## Proteome differences between wild-type mouse preCFU-E and preMegE bone marrow progenitors [1-191 of 765]

Two sorted bone marrow populations from wild-type mice are compared. The first is erythroid-committed preCFU-E progenitors (CD105-positive). The second is their bipotent precursors, pre-megakaryocyte/erythroid progenitors (preMegE, CD105-negative). The comparison captures the step at which cells commit to the red cell lineage.

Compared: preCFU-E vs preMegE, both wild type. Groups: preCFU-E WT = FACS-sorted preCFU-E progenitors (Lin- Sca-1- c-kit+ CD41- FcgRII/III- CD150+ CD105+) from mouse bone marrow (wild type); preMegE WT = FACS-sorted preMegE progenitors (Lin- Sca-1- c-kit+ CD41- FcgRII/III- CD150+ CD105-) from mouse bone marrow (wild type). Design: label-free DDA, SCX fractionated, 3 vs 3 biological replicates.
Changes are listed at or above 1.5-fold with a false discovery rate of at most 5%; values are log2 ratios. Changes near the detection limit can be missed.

Of 4058 proteins compared, 383 were higher and 382 lower in “preCFU-E WT” than in “preMegE WT”.

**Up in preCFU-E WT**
H2ac12/H2aj/H2ac15/…, Histone H2A type 1-H: +4.7
Pklr, Pyruvate kinase PKLR: +4.4
Slc25a21, Mitochondrial 2-oxodicarboxylate carrier: +3.7
Asns, Asparagine synthetase [glutamine-hydrolyzing]: +3.1
Psmb5, Proteasome subunit beta type-5: +2.8
Myh10, Myosin-10: +2.7
Ube2c, Ubiquitin-conjugating enzyme E2 C: +2.6
Gcc2, GRIP and coiled-coil domain-containing protein 2: +2.6
Tfrc, Transferrin receptor protein 1: +2.5
Cpox, Oxygen-dependent coproporphyrinogen-III oxidase, mitochondrial: +2.2
Aurkb, Aurora kinase B: +2.1
Mt2, Metallothionein-2: +2.0
Uap1, UDP-N-acetylhexosamine pyrophosphorylase: +2.0
Kpna2, Importin subunit alpha-1: +2.0
Septin8, Septin-8: +1.9
Gatm, Glycine amidinotransferase, mitochondrial: +1.8
Lonp2, Lon protease homolog 2, peroxisomal: +1.8
Nenf, Neudesin: +1.8
Mrps5, Small ribosomal subunit protein uS5m: +1.7
Blvrb, Flavin reductase (NADPH): +1.7
Golm1, Golgi membrane protein 1: +1.7
Noc3l, Nucleolar complex protein 3 homolog: +1.6
Tk1, Thymidine kinase, cytosolic: +1.6
Mrps27, Small ribosomal subunit protein mS27: +1.6
Abcd3, ATP-binding cassette sub-family D member 3: +1.6
Arpc1a, Actin-related protein 2/3 complex subunit 1A: +1.6
Oat, Ornithine aminotransferase, mitochondrial: +1.6
Ca1, Carbonic anhydrase 1: +1.6
Yars2, Tyrosine--tRNA ligase, mitochondrial: +1.6
Pabpc4, Polyadenylate-binding protein: +1.6
Hccs, Holocytochrome c-type synthase: +1.6
Rgs10, Regulator of G-protein signaling 10: +1.5
Gfpt1, Glutamine--fructose-6-phosphate aminotransferase [isomerizing] 1: +1.5
Reps2, RalBP1-associated Eps domain-containing protein 2: +1.5
Ces2g, Carboxylic ester hydrolase: +1.5
Pclaf, PCNA-associated factor: +1.5
Coq3, Ubiquinone biosynthesis O-methyltransferase, mitochondrial: +1.5
Ecd, Protein ecdysoneless homolog: +1.4
Srfbp1, Serum response factor-binding protein 1: +1.4
Papss1, Bifunctional 3'-phosphoadenosine 5'-phosphosulfate synthase 1: +1.4
Mrps26, Small ribosomal subunit protein mS26: +1.4
Chek1, Serine/threonine-protein kinase Chk1: +1.4
Mcat, Malonyl-CoA-acyl carrier protein transacylase, mitochondrial: +1.4
Ddx24, ATP-dependent RNA helicase DDX24: +1.4
Tarbp1, tRNA (guanosine(18)-2'-O)-methyltransferase TARBP1: +1.4
Timm22, Mitochondrial import inner membrane translocase subunit Tim22: +1.4
Fpgs, Folylpolyglutamate synthase, mitochondrial: +1.4
Kif15, Kinesin-like protein KIF15: +1.4
Rabgap1l, Rab GTPase-activating protein 1-like: +1.4
Mthfd1, C-1-tetrahydrofolate synthase, cytoplasmic: +1.4
Myo1d, Unconventional myosin-Id: +1.4
Bag2, BAG family molecular chaperone regulator 2: +1.4
Cluh, Clustered mitochondria protein homolog: +1.4
Ndufaf4, NADH dehydrogenase [ubiquinone] 1 alpha subcomplex assembly factor 4: +1.4
Nop53, Ribosome biogenesis protein NOP53: +1.3
Mrps10, Small ribosomal subunit protein uS10m: +1.3
Tfdp1, Transcription factor Dp-1: +1.3
Grb10, Growth factor receptor-bound protein 10: +1.3
Hgh1, Protein HGH1 homolog: +1.3
Kif22, Kinesin-like protein KIF22: +1.3
Necap2, Adaptin ear-binding coat-associated protein 2: +1.3
Bub1b, Mitotic checkpoint serine/threonine-protein kinase BUB1 beta: +1.3
Mrpl47, Large ribosomal subunit protein uL29m: +1.3
Rpl27a, Large ribosomal subunit protein uL15: +1.2
Mrpl3, Large ribosomal subunit protein uL3m: +1.2
Mrpl13, Large ribosomal subunit protein uL13m: +1.2
Ncln, BOS complex subunit NCLN: +1.2
Ptges2, Prostaglandin E synthase 2: +1.2
Picalm, Phosphatidylinositol-binding clathrin assembly protein: +1.2
Nmd3, 60S ribosomal export protein NMD3: +1.2
Impdh2, Inosine-5'-monophosphate dehydrogenase 2: +1.2
Acad11, Acyl-CoA dehydrogenase family member 11: +1.2
Mtif2, Translation initiation factor IF-2, mitochondrial: +1.2
Rexo2, Oligoribonuclease, mitochondrial: +1.2
Casp3, Caspase-3: +1.2
Mrpl23, Large ribosomal subunit protein uL23m: +1.1
Mrps34, Small ribosomal subunit protein mS34: +1.1
Mrpl1, Large ribosomal subunit protein uL1m: +1.1
Poldip2, Polymerase delta-interacting protein 2: +1.1
Uck2, Uridine-cytidine kinase 2: +1.1
Pcm1, Pericentriolar material 1 protein: +1.1
Acsl1, Long-chain-fatty-acid--CoA ligase 1: +1.1
Lias, Lipoyl synthase, mitochondrial: +1.1
Kif11, Kinesin-like protein KIF11: +1.1
Tsfm, Elongation factor Ts, mitochondrial: +1.1
Pole, DNA polymerase epsilon catalytic subunit A: +1.1
Uhrf1, E3 ubiquitin-protein ligase UHRF1: +1.1
Rpl22l1, Ribosomal protein eL22-like 1: +1.1
Brix1, Ribosome biogenesis protein BRX1 homolog: +1.1
Med20, Mediator of RNA polymerase II transcription subunit 20: +1.1
Snrpb2, U2 small nuclear ribonucleoprotein B'': +1.1
Mrpl22, Large ribosomal subunit protein uL22m: +1.1
Dnttip1, Deoxynucleotidyltransferase terminal-interacting protein 1: +1.1
Ptgr3, Prostaglandin reductase-3: +1.1
Eral1, GTPase Era, mitochondrial: +1.1

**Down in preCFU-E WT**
Bin1, Myc box-dependent-interacting protein 1: -2.9
Plek, Pleckstrin: -2.8
Tspan14, Tetraspanin-14: -2.7
Rassf2, Ras association domain-containing protein 2: -2.6
Pbx1, Pre-B-cell leukemia transcription factor 1: -2.6
Atp2a3, Sarcoplasmic/endoplasmic reticulum calcium ATPase 3: -2.5
Tes, Testin: -2.5
Zyx, Zyxin: -2.4
Erg, Transcriptional regulator ERG: -2.4
Itgal, Integrin alpha-L: -2.3
Sptan1, Spectrin alpha chain, non-erythrocytic 1: -2.3
Kctd12, BTB/POZ domain-containing protein KCTD12: -2.2
Sptbn1, Spectrin beta chain, non-erythrocytic 1: -2.1
Serpinb1a, Leukocyte elastase inhibitor A: -2.1
Fkbp1a, Peptidyl-prolyl cis-trans isomerase FKBP1A: -2.1
Mpo, Myeloperoxidase: -2.1
Cpne3, Copine-3: -2.1
Flnb, Filamin-B: -2.1
Bin2, Bridging integrator 2: -2.0
Il16, Pro-interleukin-16: -1.9
Padi2, Protein-arginine deiminase type-2: -1.9
Coro1a, Coronin-1A: -1.9
Dach1, Dachshund homolog 1: -1.9
Dbi, Acyl-CoA-binding protein: -1.8
Nptn, Neuroplastin: -1.8
Vat1, Synaptic vesicle membrane protein VAT-1 homolog: -1.8
Sun2, SUN domain-containing protein 2: -1.8
Cxxc1, CXXC-type zinc finger protein 1: -1.7
Rin3, Ras and Rab interactor 3: -1.7
Lcp1, Plastin-2: -1.7
Traf3ip3, TRAF3-interacting JNK-activating modulator: -1.7
Dpysl2, Dihydropyrimidinase-related protein 2: -1.7
H1f10, H1 histone family, member X: -1.7
Ldhb, L-lactate dehydrogenase B chain: -1.7
As3mt, Arsenite methyltransferase: -1.7
Zfp91, E3 ubiquitin-protein ligase ZFP91: -1.7
Adgrg1, Adhesion G-protein coupled receptor G1: -1.7
Pkm, Pyruvate kinase PKM: -1.7
Arhgap25, Rho GTPase-activating protein 25: -1.6
Nr2c2, Nuclear receptor subfamily 2 group C member 2: -1.6
Gnaq, Guanine nucleotide-binding protein G(q) subunit alpha: -1.6
Grn, Progranulin: -1.6
Anxa1, Annexin A1: -1.6
Sap30l, Histone deacetylase complex subunit SAP30L: -1.6
Rap2b/Rap2a, Ras-related protein Rap-2b: -1.6
Basp1, Brain acid soluble protein 1: -1.6
Cd48, CD48 antigen: -1.5
Atp2b4, Plasma membrane calcium-transporting ATPase 4: -1.5
Itga6, Integrin alpha-6: -1.5
Mapkapk2, MAP kinase-activated protein kinase 2: -1.5
Cst7, Cystatin-F: -1.5
Plcg2, 1-phosphatidylinositol 4,5-bisphosphate phosphodiesterase gamma-2: -1.5
Myo1g, Unconventional myosin-Ig: -1.5
Eif4a2, Eukaryotic initiation factor 4A-II: -1.5
Lsp1, Lymphocyte-specific protein 1: -1.5
Epb41l2, Band 4.1-like protein 2: -1.5
Aldh1l1, Cytosolic 10-formyltetrahydrofolate dehydrogenase: -1.4
Cd84, SLAM family member 5: -1.4
Hmga2, High mobility group protein HMGI-C: -1.4
Npl, N-acetylneuraminate lyase: -1.4
Celf2, CUGBP Elav-like family member 2: -1.4
Naga, Alpha-N-acetylgalactosaminidase: -1.4
Mlkl, Mixed lineage kinase domain-like protein: -1.4
Hexb, Beta-hexosaminidase subunit beta: -1.4
Plcb2, 1-phosphatidylinositol 4,5-bisphosphate phosphodiesterase beta-2: -1.4
Crlf3, Cytokine receptor-like factor 3: -1.4
Selenoh, Selenoprotein H: -1.4
Cgas, Cyclic GMP-AMP synthase: -1.4
Ndrg1, Protein NDRG1: -1.4
Wdr76, WD repeat-containing protein 76: -1.4
Fmnl1, Formin-like protein 1: -1.4
Manba, Beta-mannosidase: -1.3
Niban1, Protein Niban 1: -1.3
Cand2, Cullin-associated NEDD8-dissociated protein 2: -1.3
Siae, Sialate O-acetylesterase: -1.3
Marcks, Myristoylated alanine-rich C-kinase substrate: -1.3
Twf2, Twinfilin-2: -1.3
Hist1h2bp/H2bc12/H2bc4/…, Histone H2B type 1-P: -1.3
Elf1, ETS-related transcription factor Elf-1: -1.3
Dapp1, Dual adapter for phosphotyrosine and 3-phosphotyrosine and 3-phosphoinositide: -1.3
Eml4, Echinoderm microtubule-associated protein-like 4: -1.3
Gna13, Guanine nucleotide-binding protein subunit alpha-13: -1.3
Adss1, Adenylosuccinate synthetase isozyme 1: -1.3
Ddah2, Putative hydrolase DDAH2: -1.3
Pgam1, Phosphoglycerate mutase 1: -1.3
Micall2, MICAL-like protein 2: -1.3
Anxa2, Annexin A2: -1.3
Q91V76, Ester hydrolase C11orf54 homolog: -1.3
Lxn, Latexin: -1.3
Pgm1, Phosphoglucomutase-1: -1.3
Rasal3, RAS protein activator like-3: -1.3
Spn, Leukosialin: -1.3
Gdi1, Rab GDP dissociation inhibitor alpha: -1.2
Hexa, Beta-hexosaminidase subunit alpha: -1.2
Man2b2, Epididymis-specific alpha-mannosidase: -1.2
Cnn2, Calponin-2: -1.2

Proteins of red cell development are higher in preCFU-E cells, including pyruvate kinase PKLR, the transferrin receptor, coproporphyrinogen oxidase, flavin reductase and carbonic anhydrase 1. Megakaryocyte- and myeloid-associated proteins such as pleckstrin, ERG, PBX1, integrin alpha-L and myeloperoxidase are higher in preMegE cells. Ribosomal and ribosome-biogenesis proteins such as NMD3 and RRP1 tend to be higher in the erythroid-committed cells.